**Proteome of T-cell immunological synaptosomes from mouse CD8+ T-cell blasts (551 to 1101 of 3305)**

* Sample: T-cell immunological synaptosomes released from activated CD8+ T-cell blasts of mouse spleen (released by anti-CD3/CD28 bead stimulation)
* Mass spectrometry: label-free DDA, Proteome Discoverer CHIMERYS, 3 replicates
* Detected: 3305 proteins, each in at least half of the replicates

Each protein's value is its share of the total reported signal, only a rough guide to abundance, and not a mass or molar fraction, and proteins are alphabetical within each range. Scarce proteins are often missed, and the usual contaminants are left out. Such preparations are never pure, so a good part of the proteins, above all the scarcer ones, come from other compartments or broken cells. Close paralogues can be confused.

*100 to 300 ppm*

| gene name | protein |
| --- | --- |
| Aars1 | Alanine--tRNA ligase, cytoplasmic |
| Abcf2 | ATP-binding cassette sub-family F member 2 |
| Ablim1 | Actin-binding LIM protein 1 |
| Abr | Active breakpoint cluster region-related protein |
| Acly | ATP-citrate synthase |
| Acot9 | Acyl-coenzyme A thioesterase 9, mitochondrial |
| Actn1 | Alpha-actinin-1 |
| Adh5 | Alcohol dehydrogenase class-3 |
| Akr7a2 | Aflatoxin B1 aldehyde reductase member 2 |
| Anxa4 | Annexin A4 |
| Anxa7 | Annexin A7 |
| Apobec3 | DNA dC->dU-editing enzyme APOBEC-3 |
| Aprt | Adenine phosphoribosyltransferase |
| Araf | Serine/threonine-protein kinase A-Raf |
| Arf4 | ADP-ribosylation factor 4 |
| Arhgap1 | Rho GTPase-activating protein 1 |
| Arhgap18 | Rho GTPase-activating protein 18 |
| Armc8 | Armadillo repeat-containing protein 8 |
| Arpc1a | Actin-related protein 2/3 complex subunit 1A |
| Asap2 | Arf-GAP with SH3 domain, ANK repeat and PH domain-containing protein 2 |
| Atp2a2 | Sarcoplasmic/endoplasmic reticulum calcium ATPase 2 |
| Atp5f1b | ATP synthase F(1) complex catalytic subunit beta, mitochondrial |
| Atp6v1b2 | V-type proton ATPase subunit B, brain isoform |
| B2m | Beta-2-microglobulin |
| B4galnt1 | Beta-1,4 N-acetylgalactosaminyltransferase 1 |
| Baiap2 | BAR/IMD domain-containing adapter protein 2 |
| Bcap31 | B-cell receptor-associated protein 31 |
| Bin2 | Bridging integrator 2 |
| Blmh | Bleomycin hydrolase |
| Brox | BRO1 domain-containing protein BROX |
| Bst2 | Bone marrow stromal antigen 2 |
| Bzw1 | eIF5-mimic protein 2 |
| Calhm6 | Calcium homeostasis modulator protein 6 |
| Capg | Macrophage-capping protein |
| Capn2 | Calpain-2 catalytic subunit |
| Cdk1 | Cyclin-dependent kinase 1 |
| Chordc1 | Cysteine and histidine-rich domain-containing protein 1 |
| Cldnd1 | Claudin domain-containing protein 1 |
| Clec2d | C-type lectin domain family 2 member D |
| Cndp2 | Cytosolic non-specific dipeptidase |
| Cnnm2 | Metal transporter CNNM2 |
| Copb1 | Coatomer subunit beta |
| Ctsd | Cathepsin D |
| Dctn1 | Dynactin subunit 1 |
| Ddb1 | DNA damage-binding protein 1 |
| Ddx1 | ATP-dependent RNA helicase DDX1 |
| Ddx10 | Probable ATP-dependent RNA helicase DDX10 |
| Ddx21 | Nucleolar RNA helicase 2 |
| Ddx46 | Probable ATP-dependent RNA helicase DDX46 |
| Dennd2d | DENN domain-containing protein 2D |
| Dhcr7 | 7-dehydrocholesterol reductase |
| Dhx9 | ATP-dependent RNA helicase A |
| Dkc1 | H/ACA ribonucleoprotein complex subunit DKC1 |
| Dnaja1 | DnaJ homolog subfamily A member 1 |
| Dnajc2 | DnaJ homolog subfamily C member 2 |
| Dnajc7 | DnaJ homolog subfamily C member 7 |
| Dnm2 | Dynamin-2 |
| Ebp | 3-beta-hydroxysteroid-Delta(8),Delta(7)-isomerase |
| Eef1d | Elongation factor 1-delta |
| Ehd3 | EH domain-containing protein 3 |
| Eif2s1 | Eukaryotic translation initiation factor 2 subunit 1 |
| Eif3c | Eukaryotic translation initiation factor 3 subunit C |
| Eif4g1 | Eukaryotic translation initiation factor 4 gamma 1 |
| Erbin | Erbin |
| F2r | Proteinase-activated receptor 1 |
| Flot1 | Flotillin-1 |
| G6pdx | Glucose-6-phosphate 1-dehydrogenase X |
| Galk1 | Galactokinase |
| Glo1 | Lactoylglutathione lyase |
| Gmfg | Glia maturation factor gamma |
| Golim4 | Golgi integral membrane protein 4 |
| Got1 | Aspartate aminotransferase, cytoplasmic |
| Got2 | Aspartate aminotransferase, mitochondrial |
| Grap2 | GRB2-related adaptor protein 2 |
| Grk2 | Beta-adrenergic receptor kinase 1 |
| Gspt1 | Eukaryotic peptide chain release factor GTP-binding subunit ERF3A |
| H2-Q7 | H-2 class I histocompatibility antigen, Q7 alpha chain |
| Hdac2 | Histone deacetylase 2 |
| Hnrnpa0 | Heterogeneous nuclear ribonucleoprotein A0 |
| Hnrnpa3 | Heterogeneous nuclear ribonucleoprotein A3 |
| Hnrnpc | Heterogeneous nuclear ribonucleoproteins C1/C2 |
| Hnrnpf | Heterogeneous nuclear ribonucleoprotein F |
| Hnrnpul2 | Heterogeneous nuclear ribonucleoprotein U-like protein 2 |
| Hspa9 | Stress-70 protein, mitochondrial |
| Hycc1 | Hyccin |
| Icos | Inducible T-cell costimulator |
| Ifitm2 | Interferon-induced transmembrane protein 2 |
| Igtp | Immunity-related GTPase family M protein 3 |
| Immt | MICOS complex subunit Mic60 |
| Irgm1 | Immunity-related GTPase family M protein 1 |
| Itgb1bp1 | Integrin beta-1-binding protein 1 |
| Itgb3 | Integrin beta-3 |
| Kif23 | Kinesin-like protein KIF23 |
| Krit1 | Krev interaction trapped protein 1 |
| Lamp1 | Lysosome-associated membrane glycoprotein 1 |
| Lars1 | Leucine--tRNA ligase, cytoplasmic |
| Lat | Linker for activation of T-cells family member 1 |
| Lcp2 | Lymphocyte cytosolic protein 2 |
| Limd2 | LIM domain-containing protein 2 |
| Lin7c | Protein lin-7 homolog C |
| Lman1 | Protein ERGIC-53 |
| Lta4h | Leukotriene A-4 hydrolase |
| Luc7l2 | Putative RNA-binding protein Luc7-like 2 |
| Mad2l1 | Mitotic spindle assembly checkpoint protein MAD2A |
| Map4k4 | Mitogen-activated protein kinase kinase kinase kinase 4 |
| Mapk1 | Mitogen-activated protein kinase 1 |
| Mfge8 | Lactadherin |
| Mob1b | MOB kinase activator 1B |
| Mvb12a | Multivesicular body subunit 12A |
| Mybbp1a | Myb-binding protein 1A |
| Myo9b | Unconventional myosin-IXb |
| Nans | N-acetylneuraminate-9-phosphate synthase |
| Ndufs3 | NADH dehydrogenase [ubiquinone] iron-sulfur protein 3, mitochondrial |
| Nt5e | 5'-nucleotidase |
| Nudc | Nuclear migration protein nudC |
| Nup98 | Nuclear pore complex protein Nup98-Nup96 |
| P10404 | MLV-related proviral Env polyprotein |
| Paics | Bifunctional phosphoribosylaminoimidazole carboxylase/phosphoribosylaminoimidazole succinocarboxamide synthetase |
| Pak2 | Serine/threonine-protein kinase PAK 2 |
| Pcna | Proliferating cell nuclear antigen |
| Pecam1 | Platelet endothelial cell adhesion molecule |
| Pgm1 | Phosphoglucomutase-1 |
| Phb1 | Prohibitin 1 |
| Phb2 | Prohibitin-2 |
| Plekho2 | Pleckstrin homology domain-containing family O member 2 |
| Ppa1 | Inorganic pyrophosphatase |
| Ppib | Peptidyl-prolyl cis-trans isomerase B |
| Ppp2r2a | Serine/threonine-protein phosphatase 2A 55 kDa regulatory subunit B alpha isoform |
| Prdx6 | Peroxiredoxin-6 |
| Psen1 | Presenilin-1 |
| Psma1 | Proteasome subunit alpha type-1 |
| Psma4 | Proteasome subunit alpha type-4 |
| Psma7 | Proteasome subunit alpha type-7 |
| Psmd1 | 26S proteasome non-ATPase regulatory subunit 1 |
| Psmd13 | 26S proteasome non-ATPase regulatory subunit 13 |
| Psmd2 | 26S proteasome non-ATPase regulatory subunit 2 |
| Psmd3 | 26S proteasome non-ATPase regulatory subunit 3 |
| Psmd6 | 26S proteasome non-ATPase regulatory subunit 6 |
| Psme1 | Proteasome activator complex subunit 1 |
| Psme2 | Proteasome activator complex subunit 2 |
| Pttg1ip | Pituitary tumor-transforming gene 1 protein-interacting protein |
| Rab2a | Ras-related protein Rab-2A |
| Rabep2 | Rab GTPase-binding effector protein 2 |
| Raly | RNA-binding protein Raly |
| Rap1a | Ras-related protein Rap-1A |
| Rap2b | Ras-related protein Rap-2b |
| Rars1 | Arginine--tRNA ligase, cytoplasmic |
| Rbm34 | RNA-binding protein 34 |
| Rbm5 | RNA-binding protein 5 |
| Rheb | GTP-binding protein Rheb |
| Rhof | Rho-related GTP-binding protein RhoF |
| Riox2 | Ribosomal oxygenase 2 |
| Rp2 | Protein XRP2 |
| Rpl23a | Large ribosomal subunit protein uL23 |
| Rpl24 | Large ribosomal subunit protein eL24 |
| Rpl27a | Large ribosomal subunit protein uL15 |
| Rpl31 | Large ribosomal subunit protein eL31 |
| Rpl34 | Large ribosomal subunit protein eL34 |
| Rpl36a | Large ribosomal subunit protein eL42 |
| Rpl9 | Large ribosomal subunit protein uL6 |
| Rps10 | Small ribosomal subunit protein eS10 |
| Rps15a | Small ribosomal subunit protein uS8 |
| Rps25 | Small ribosomal subunit protein eS25 |
| Rps27 | Small ribosomal subunit protein eS27 |
| Rps6 | Small ribosomal subunit protein eS6 |
| Rttn | Rotatin |
| Ruvbl2 | RuvB-like 2 |
| Samhd1 | Deoxynucleoside triphosphate triphosphohydrolase SAMHD1 |
| Sars1 | Serine--tRNA ligase, cytoplasmic |
| Sec61a1 | Protein transport protein Sec61 subunit alpha isoform 1 |
| Sec63 | Translocation protein SEC63 homolog |
| Septin7 | Septin-7 |
| Sipa1 | Signal-induced proliferation-associated protein 1 |
| Skap1 | Src kinase-associated phosphoprotein 1 |
| Slamf6 | SLAM family member 6 |
| Slamf7 | SLAM family member 7 |
| Slc1a4 | Neutral amino acid transporter A |
| Slc2a1 | Solute carrier family 2, facilitated glucose transporter member 1 |
| Slc39a10 | Zinc transporter ZIP10 |
| Slc39a6 | Zinc transporter ZIP6 |
| Slc4a7 | Sodium bicarbonate cotransporter 3 |
| Sltm | SAFB-like transcription modulator |
| Smc4 | Structural maintenance of chromosomes protein 4 |
| Smyd2 | N-lysine methyltransferase SMYD2 |
| Snrnp200 | U5 small nuclear ribonucleoprotein 200 kDa helicase |
| Snrpd2 | Small nuclear ribonucleoprotein Sm D2 |
| Sntb2 | Beta-2-syntrophin |
| Snx6 | Sorting nexin-6 |
| Sod1 | Superoxide dismutase [Cu-Zn] |
| Srp54 | Signal recognition particle subunit SRP54 |
| Srrm1 | Serine/arginine repetitive matrix protein 1 |
| St14 | Suppressor of tumorigenicity 14 protein homolog |
| Stat1 | Signal transducer and activator of transcription 1 |
| Stk24 | Serine/threonine-protein kinase 24 |
| Stmn1 | Stathmin |
| Syncrip | Heterogeneous nuclear ribonucleoprotein Q |
| Taldo1 | Transaldolase |
| Tap2 | Antigen peptide transporter 2 |
| Tapbp | Tapasin |
| Tars1 | Threonine--tRNA ligase 1, cytoplasmic |
| Tbc1d10b | TBC1 domain family member 10B |
| Tes | Testin |
| Tgfbr2 | TGF-beta receptor type-2 |
| Timm8b | Mitochondrial import inner membrane translocase subunit Tim8 B |
| Tmed5 | Transmembrane emp24 domain-containing protein 5 |
| Tmod2 | Tropomodulin-2 |
| Tnfaip3 | Tumor necrosis factor alpha-induced protein 3 |
| Tnfaip8 | Tumor necrosis factor alpha-induced protein 8 |
| Tnfrsf26 | Tumor necrosis factor receptor superfamily member 26 |
| Tnfrsf9 | Tumor necrosis factor receptor superfamily member 9 |
| Tnik | Traf2 and NCK-interacting protein kinase |
| Tspan14 | Tetraspanin-14 |
| Ttc7b | Tetratricopeptide repeat protein 7B |
| Tyk2 | Non-receptor tyrosine-protein kinase TYK2 |
| Ube2l3 | Ubiquitin-conjugating enzyme E2 L3 |
| Ube2n | Ubiquitin-conjugating enzyme E2 N |
| Ube2v1 | Ubiquitin-conjugating enzyme E2 variant 1 |
| Ube2v2 | Ubiquitin-conjugating enzyme E2 variant 2 |
| Ube3a | Ubiquitin-protein ligase E3A |
| Vdac1 | Non-selective voltage-gated ion channel VDAC1 |
| Vdac2 | Non-selective voltage-gated ion channel VDAC2 |
| Vps29 | Vacuolar protein sorting-associated protein 29 |
| Vps4b | Vacuolar protein sorting-associated protein 4B |
| Vrk3 | Serine/threonine-protein kinase VRK3 |
| Vsir | V-type immunoglobulin domain-containing suppressor of T-cell activation |
| Yipf3 | Protein YIPF3 |
| Zdhhc20 | Palmitoyltransferase ZDHHC20 |

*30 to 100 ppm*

| gene | protein |
| --- | --- |
| Abcf1 | ATP-binding cassette sub-family F member 1 |
| Abi3 | ABI gene family member 3 |
| Acaca | Acetyl-CoA carboxylase 1 |
| Acap1 | Arf-GAP with coiled-coil, ANK repeat and PH domain-containing protein 1 |
| Acat1 | Acetyl-CoA acetyltransferase, mitochondrial |
| Aco2 | Aconitate hydratase, mitochondrial |
| Acot7 | Cytosolic acyl coenzyme A thioester hydrolase |
| Actl6a | Actin-like protein 6A |
| Adcy7 | Adenylate cyclase type 7 |
| Add1 | Alpha-adducin |
| Add3 | Gamma-adducin |
| Adsl | Adenylosuccinate lyase |
| Ahctf1 | Protein ELYS |
| Ahcyl1 | S-adenosylhomocysteine hydrolase-like protein 1 |
| Ahsa1 | Activator of 90 kDa heat shock protein ATPase homolog 1 |
| Aida | Axin interactor, dorsalization-associated protein |
| Aldh9a1 | 4-trimethylaminobutyraldehyde dehydrogenase |
| Anp32a | Acidic leucine-rich nuclear phosphoprotein 32 family member A |
| Ap2b1 | AP-2 complex subunit beta |
| Arcn1 | Coatomer subunit delta |
| Arid1a | AT-rich interactive domain-containing protein 1A |
| Arrb2 | Beta-arrestin-2 |
| Asns | Asparagine synthetase [glutamine-hydrolyzing] |
| Atp11c | Phospholipid-transporting ATPase 11C |
| Atp5pb | ATP synthase peripheral stalk subunit b, mitochondrial |
| Atxn10 | Ataxin-10 |
| Bspry | B box and SPRY domain-containing protein |
| Bzw2 | eIF5-mimic protein 1 |
| C2cd5 | C2 domain-containing protein 5 |
| C3 | Complement C3 |
| Casp3 | Caspase-3 |
| Cblb | E3 ubiquitin-protein ligase CBL-B |
| Cc2d1b | Coiled-coil and C2 domain-containing protein 1B |
| Ccm2 | Cerebral cavernous malformations protein 2 homolog |
| Ccr7 | C-C chemokine receptor type 7 |
| Cd244 | Natural killer cell receptor 2B4 |
| Cd40lg | CD40 ligand |
| Cd9 | CD9 antigen |
| Cdc37 | Hsp90 co-chaperone Cdc37 |
| Chmp1a | Charged multivesicular body protein 1a |
| Chmp3 | Charged multivesicular body protein 3 |
| Cmtm6 | CKLF-like MARVEL transmembrane domain-containing protein 6 |
| Cnnm4 | Metal transporter CNNM4 |
| Cobll1 | Cordon-bleu protein-like 1 |
| Copg1 | Coatomer subunit gamma-1 |
| Cpne1 | Copine-1 |
| Cs | Citrate synthase, mitochondrial |
| Csde1 | Cold shock domain-containing protein E1 |
| Cse1l | Exportin-2 |
| Csnk1g1 | Casein kinase I isoform gamma-1 |
| Ctbp1 | C-terminal-binding protein 1 |
| Cul3 | Cullin-3 |
| Cyp51a1 | Lanosterol 14-alpha demethylase |
| Cytip | Cytohesin-interacting protein |
| Ddost | Dolichyl-diphosphooligosaccharide--protein glycosyltransferase 48 kDa subunit |
| Ddx27 | Probable ATP-dependent RNA helicase DDX27 |
| Ddx39a | ATP-dependent RNA helicase DDX39A |
| Dek | Protein DEK |
| Depdc1b | DEP domain-containing protein 1B |
| Dhfr | Dihydrofolate reductase |
| Dhrs13 | Dehydrogenase/reductase SDR family member 13 |
| Dip2a | Disco-interacting protein 2 homolog A |
| Dlg1 | Disks large homolog 1 |
| Dnajb6 | DnaJ homolog subfamily B member 6 |
| Dnajc9 | DnaJ homolog subfamily C member 9 |
| Dnmt1 | DNA (cytosine-5)-methyltransferase 1 |
| Dock9 | Dedicator of cytokinesis protein 9 |
| Dpp3 | Dipeptidyl peptidase 3 |
| Dut | Deoxyuridine 5'-triphosphate nucleotidohydrolase |
| Eef1b | Elongation factor 1-beta |
| Eftud2 | 116 kDa U5 small nuclear ribonucleoprotein component |
| Eif2s2 | Eukaryotic translation initiation factor 2 subunit 2 |
| Eif3b | Eukaryotic translation initiation factor 3 subunit B |
| Eif3e | Eukaryotic translation initiation factor 3 subunit E |
| Eif3h | Eukaryotic translation initiation factor 3 subunit H |
| Eif4a3 | Eukaryotic initiation factor 4A-III |
| Eif5b | Eukaryotic translation initiation factor 5B |
| Entpd1 | Ectonucleoside triphosphate diphosphohydrolase 1 |
| Esd | S-formylglutathione hydrolase |
| Etf1 | Eukaryotic peptide chain release factor subunit 1 |
| Evl | Ena/VASP-like protein |
| Exosc10 | Exosome complex component 10 |
| Fabp5 | Fatty acid-binding protein 5 |
| Fas | Tumor necrosis factor receptor superfamily member 6 |
| Fbl | rRNA 2'-O-methyltransferase fibrillarin |
| Fdps | Farnesyl pyrophosphate synthase |
| Fh | Fumarate hydratase, mitochondrial |
| Fkbp5 | Peptidyl-prolyl cis-trans isomerase FKBP5 |
| Flvcr1 | Choline/ethanolamine transporter FLVCR1 |
| Galnt3 | Polypeptide N-acetylgalactosaminyltransferase 3 |
| Ganab | Neutral alpha-glucosidase AB |
| Gbp6 | Guanylate-binding protein 6 |
| Gemin5 | Gem-associated protein 5 |
| Gimap1 | GTPase IMAP family member 1 |
| Gimap8 | GTPase IMAP family member 8 |
| Glrx3 | Glutaredoxin-3 |
| Gmip | GEM-interacting protein |
| Gmppa | Mannose-1-phosphate guanylyltransferase regulatory subunit alpha |
| Gnaq | Guanine nucleotide-binding protein G(q) subunit alpha |
| Gnb4 | Guanine nucleotide-binding protein subunit beta-4 |
| Gng5 | Guanine nucleotide-binding protein G(I)/G(S)/G(O) subunit gamma-5 |
| Gpr171 | G-protein coupled receptor 171 |
| Gpx4 | Phospholipid hydroperoxide glutathione peroxidase GPX4 |
| Gss | Glutathione synthetase |
| Gsto1 | Glutathione S-transferase omega-1 |
| Gstp1 | Glutathione S-transferase P 1 |
| Gtpbp4 | GTP-binding protein 4 |
| Hars1 | Histidine--tRNA ligase, cytoplasmic |
| Hint1 | Adenosine 5'-monophosphoramidase HINT1 |
| Hk2 | Hexokinase-2 |
| Hmgcs1 | Hydroxymethylglutaryl-CoA synthase, cytoplasmic |
| Hmox2 | Heme oxygenase 2 |
| Hnrnpa1 | Heterogeneous nuclear ribonucleoprotein A1 |
| Hnrnpd | Heterogeneous nuclear ribonucleoprotein D0 |
| Hnrnph1 | Heterogeneous nuclear ribonucleoprotein H |
| Hsd17b12 | Very-long-chain 3-oxoacyl-CoA reductase |
| Hyou1 | Hypoxia up-regulated protein 1 |
| Iars1 | Isoleucine--tRNA ligase, cytoplasmic |
| Ide | Insulin-degrading enzyme |
| Idi1 | Isopentenyl-diphosphate Delta-isomerase 1 |
| Ifngr1 | Interferon gamma receptor 1 |
| Ipo7 | Importin-7 |
| Irgm2 | Immunity-related GTPase family M protein 2 |
| Itgb5 | Integrin beta-5 |
| Jak3 | Tyrosine-protein kinase JAK3 |
| Kars1 | Lysine--tRNA ligase |
| Khdrbs1 | KH domain-containing, RNA-binding, signal transduction-associated protein 1 |
| Khsrp | Far upstream element-binding protein 2 |
| Kif15 | Kinesin-like protein KIF15 |
| Kif5b | Kinesin-1 heavy chain |
| Klrk1 | NKG2-D type II integral membrane protein |
| Kpna2 | Importin subunit alpha-1 |
| Kpna3 | Importin subunit alpha-4 |
| Lag3 | Lymphocyte activation gene 3 protein |
| Lap3 | Cytosol aminopeptidase |
| Larp1 | La-related protein 1 |
| Ldlr | Low-density lipoprotein receptor |
| Lgals3bp | Galectin-3-binding protein |
| Lims1 | LIM and senescent cell antigen-like-containing domain protein 1 |
| Lman2 | Vesicular integral-membrane protein VIP36 |
| Lrch4 | Leucine-rich repeat and calponin homology domain-containing protein 4 |
| Lrrc57 | Leucine-rich repeat-containing protein 57 |
| Ltb4r | Leukotriene B4 receptor 1 |
| Maff | Transcription factor MafF |
| Magoh | Protein mago nashi homolog |
| Man2a1 | Alpha-mannosidase 2 |
| Mars1 | Methionine--tRNA ligase, cytoplasmic |
| Mat2a | S-adenosylmethionine synthase isoform type-2 |
| Mcm5 | DNA replication licensing factor MCM5 |
| Mcm7 | DNA replication licensing factor MCM7 |
| Mettl16 | RNA N(6)-adenosine-methyltransferase METTL16 |
| Mif | Macrophage migration inhibitory factor |
| Mki67 | Proliferation marker protein Ki-67 |
| Mogs | Mannosyl-oligosaccharide glucosidase |
| Morc3 | MORC family CW-type zinc finger protein 3 |
| Mov10 | Putative helicase MOV-10 |
| Ms4a6b | Membrane-spanning 4-domains subfamily A member 6B |
| Mthfd1l | Monofunctional C1-tetrahydrofolate synthase, mitochondrial |
| Mtmr12 | Myotubularin-related protein 12 |
| Mtx1 | Metaxin-1 |
| Myl12b | Myosin regulatory light chain 12B |
| Naa15 | N-alpha-acetyltransferase 15, NatA auxiliary subunit |
| Napa | Alpha-soluble NSF attachment protein |
| Nars1 | Asparagine--tRNA ligase, cytoplasmic |
| Nasp | Nuclear autoantigenic sperm protein |
| Ncapd2 | Condensin complex subunit 1 |
| Nelfa | Negative elongation factor A |
| Nod1 | Nucleotide-binding oligomerization domain-containing protein 1 |
| Nol11 | Nucleolar protein 11 |
| Nop56 | Nucleolar protein 56 |
| Notch2 | Neurogenic locus notch homolog protein 2 |
| Npc2 | NPC intracellular cholesterol transporter 2 |
| Npm3 | Nucleoplasmin-3 |
| Nsf | Vesicle-fusing ATPase |
| Nsun2 | RNA cytosine C(5)-methyltransferase NSUN2 |
| Numa1 | Nuclear mitotic apparatus protein 1 |
| Nup153 | Nuclear pore complex protein Nup153 |
| Nup93 | Nuclear pore complex protein Nup93 |
| Ogt | UDP-N-acetylglucosamine--peptide N-acetylglucosaminyltransferase 110 kDa subunit |
| Ola1 | Obg-like ATPase 1 |
| Os9 | Protein OS-9 |
| P04213 | T-cell receptor beta chain V region C5 |
| P2ry14 | P2Y purinoceptor 14 |
| Pafah1b1 | Platelet-activating factor acetylhydrolase IB subunit beta |
| Pag1 | Phosphoprotein associated with glycosphingolipid-enriched microdomains 1 |
| Pdcd6 | Programmed cell death protein 6 |
| Phf5a | PHD finger-like domain-containing protein 5A |
| Phf6 | PHD finger protein 6 |
| Pip4k2a | Phosphatidylinositol 5-phosphate 4-kinase type-2 alpha |
| Pitpnb | Phosphatidylinositol transfer protein beta isoform |
| Plek | Pleckstrin |
| Plk1 | Serine/threonine-protein kinase PLK1 |
| Plrg1 | Pleiotropic regulator 1 |
| Plxnb2 | Plexin-B2 |
| Polr1b | DNA-directed RNA polymerase I subunit RPA2 |
| Polr2a | DNA-directed RNA polymerase II subunit RPB1 |
| Por | NADPH--cytochrome P450 reductase |
| Ppid | Peptidyl-prolyl cis-trans isomerase D |
| Ppp1r7 | Protein phosphatase 1 regulatory subunit 7 |
| Ppp2cb | Serine/threonine-protein phosphatase 2A catalytic subunit beta isoform |
| Ppp2r5a | Serine/threonine-protein phosphatase 2A 56 kDa regulatory subunit alpha isoform |
| Prep | Prolyl endopeptidase |
| Prkacb | cAMP-dependent protein kinase catalytic subunit beta |
| Prmt5 | Protein arginine N-methyltransferase 5 |
| Prps1 | Ribose-phosphate pyrophosphokinase 1 |
| Prrc2c | Protein PRRC2C |
| Psma3 | Proteasome subunit alpha type-3 |
| Psma5 | Proteasome subunit alpha type-5 |
| Psma6 | Proteasome subunit alpha type-6 |
| Psmb1 | Proteasome subunit beta type-1 |
| Psmb2 | Proteasome subunit beta type-2 |
| Psmc2 | 26S proteasome regulatory subunit 7 |
| Psmc3 | 26S proteasome regulatory subunit 6A |
| Psmc5 | 26S proteasome regulatory subunit 8 |
| Psmc6 | 26S proteasome regulatory subunit 10B |
| Psmd11 | 26S proteasome non-ATPase regulatory subunit 11 |
| Psmd12 | 26S proteasome non-ATPase regulatory subunit 12 |
| Psmd14 | 26S proteasome non-ATPase regulatory subunit 14 |
| Psmd7 | 26S proteasome non-ATPase regulatory subunit 7 |
| Psmd8 | 26S proteasome non-ATPase regulatory subunit 8 |
| Ptbp3 | Polypyrimidine tract-binding protein 3 |
| Ptges3 | Prostaglandin E synthase 3 |
| Ptp4a2 | Protein tyrosine phosphatase type IVA 2 |
| Ptpn2 | Tyrosine-protein phosphatase non-receptor type 2 |
| Puf60 | Poly(U)-binding-splicing factor PUF60 |
| Pum3 | Pumilio homolog 3 |
| Pygb | Glycogen phosphorylase, brain form |
| Q8C708 | Transmembrane protein C16orf54 homolog |
| Rab1b | Ras-related protein Rab-1B |
| Rab21 | Ras-related protein Rab-21 |
| Rangap1 | Ran GTPase-activating protein 1 |
| Rbbp7 | Histone-binding protein RBBP7 |
| Rbm39 | RNA-binding protein 39 |
| Rfc4 | Replication factor C subunit 4 |
| Rhbdf2 | Inactive rhomboid protein 2 |
| Rnf149 | E3 ubiquitin-protein ligase RNF149 |
| Rnf40 | E3 ubiquitin-protein ligase BRE1B |
| Rnh1 | Ribonuclease inhibitor |
| Rnmt | mRNA cap guanine-N(7) methyltransferase |
| Rnpep | Aminopeptidase B |
| Rock1 | Rho-associated protein kinase 1 |
| Rpl19 | Large ribosomal subunit protein eL19 |
| Rpl22 | Large ribosomal subunit protein eL22 |
| Rpl35 | Large ribosomal subunit protein uL29 |
| Rpl36 | Large ribosomal subunit protein eL36 |
| Rpn2 | Dolichyl-diphosphooligosaccharide--protein glycosyltransferase subunit 2 |
| Rps15 | Small ribosomal subunit protein uS19 |
| Rras | Ras-related protein R-Ras |
| Rsu1 | Ras suppressor protein 1 |
| S100a10 | Protein S100-A10 |
| Sdha | Succinate dehydrogenase [ubiquinone] flavoprotein subunit, mitochondrial |
| Sec31a | Protein transport protein Sec31A |
| Septin1 | Septin-1 |
| Septin2 | Septin-2 |
| Serbp1 | SERPINE1 mRNA-binding protein 1 |
| Serinc3 | Serine incorporator 3 |
| Sf3a1 | Splicing factor 3A subunit 1 |
| Sf3b3 | Splicing factor 3B subunit 3 |
| Sh2d1a | SH2 domain-containing protein 1A |
| Sh3bp1 | SH3 domain-binding protein 1 |
| Sirt7 | NAD-dependent protein deacetylase sirtuin-7 |
| Ska1 | SKA complex subunit 1 |
| Slamf1 | Signaling lymphocytic activation molecule |
| Slc12a7 | Solute carrier family 12 member 7 |
| Slc25a3 | Solute carrier family 25 member 3 |
| Slc52a2 | Solute carrier family 52, riboflavin transporter, member 2 |
| Slc9a9 | Sodium/hydrogen exchanger 9 |
| Slco3a1 | Solute carrier organic anion transporter family member 3A1 |
| Smarca5 | SWI/SNF-related matrix-associated actin-dependent regulator of chromatin subfamily A member 5 |
| Smc2 | Structural maintenance of chromosomes protein 2 |
| Smchd1 | Structural maintenance of chromosomes flexible hinge domain-containing protein 1 |
| Snrpd1 | Small nuclear ribonucleoprotein Sm D1 |
| Snx2 | Sorting nexin-2 |
| Snx5 | Sorting nexin-5 |
| Snx9 | Sorting nexin-9 |
| Sod2 | Superoxide dismutase [Mn], mitochondrial |
| Spcs3 | Signal peptidase complex subunit 3 |
| Sqstm1 | Sequestosome-1 |
| Srpra | Signal recognition particle receptor subunit alpha |
| Srrt | Serrate RNA effector molecule homolog |
| Srsf1 | Serine/arginine-rich splicing factor 1 |
| Srsf3 | Serine/arginine-rich splicing factor 3 |
| Srsf6 | Serine/arginine-rich splicing factor 6 |
| Srsf7 | Serine/arginine-rich splicing factor 7 |
| Ssb | Lupus La protein homolog |
| Stk38 | Serine/threonine-protein kinase 38 |
| Stt3a | Dolichyl-diphosphooligosaccharide--protein glycosyltransferase subunit STT3A |
| Stub1 | E3 ubiquitin-protein ligase CHIP |
| Sub1 | Activated RNA polymerase II transcriptional coactivator p15 |
| Suclg2 | Succinate--CoA ligase [GDP-forming] subunit beta, mitochondrial |
| Surf6 | Surfeit locus protein 6 |
| Taf2 | Transcription initiation factor TFIID subunit 2 |
| Terf2 | Telomeric repeat-binding factor 2 |
| Tgfb1 | Transforming growth factor beta-1 proprotein |
| Tmed10 | Transmembrane emp24 domain-containing protein 10 |
| Tmod3 | Tropomodulin-3 |
| Tnf | Tumor necrosis factor |
| Tomm34 | Mitochondrial import receptor subunit TOM34 |
| Top1 | DNA topoisomerase 1 |
| Tprn | Taperin |
| Tpt1 | Translationally-controlled tumor protein |
| Tpx2 | Targeting protein for Xklp2 |
| Tspan4 | Tetraspanin-4 |
| Tut4 | Terminal uridylyltransferase 4 |
| Twf1 | Twinfilin-1 |
| Txnrd1 | Thioredoxin reductase 1, cytoplasmic |
| Ube2d3 | Ubiquitin-conjugating enzyme E2 D3 |
| Ube2m | NEDD8-conjugating enzyme Ubc12 |
| Ubl3 | Ubiquitin-like protein 3 |
| Ubr4 | E3 ubiquitin-protein ligase UBR4 |
| Upf1 | Regulator of nonsense transcripts 1 |
| Uqcrc1 | Cytochrome b-c1 complex subunit 1, mitochondrial |
| Vbp1 | Prefoldin subunit 3 |
| Vps35 | Vacuolar protein sorting-associated protein 35 |
| Vps36 | Vacuolar protein-sorting-associated protein 36 |
| Vti1b | Vesicle transport through interaction with t-SNAREs homolog 1B |
| Wipf1 | WAS/WASL-interacting protein family member 1 |
| Xpo1 | Exportin-1 |
| Xrn2 | 5'-3' exoribonuclease 2 |
| Yars1 | Tyrosine--tRNA ligase, cytoplasmic |
| Zc3hav1 | Zinc finger CCCH-type antiviral protein 1 |
| Zdhhc5 | Palmitoyltransferase ZDHHC5 |
| Zmiz2 | Zinc finger MIZ domain-containing protein 2 |
| Zyx | Zyxin |